Gallus gallus Exosome component 6 (EXOSC6)

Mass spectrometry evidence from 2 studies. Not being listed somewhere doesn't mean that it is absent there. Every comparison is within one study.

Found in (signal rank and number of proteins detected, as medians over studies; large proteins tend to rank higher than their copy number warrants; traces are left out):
- DT40 cells; no. 1800 of 4100 (1 study)
- liver; no. 3500 of 5300 (1 study)

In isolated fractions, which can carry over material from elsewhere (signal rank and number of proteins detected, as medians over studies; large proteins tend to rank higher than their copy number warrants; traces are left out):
- DT40 cells, chromatin; no. 930 of 4200 (1 study)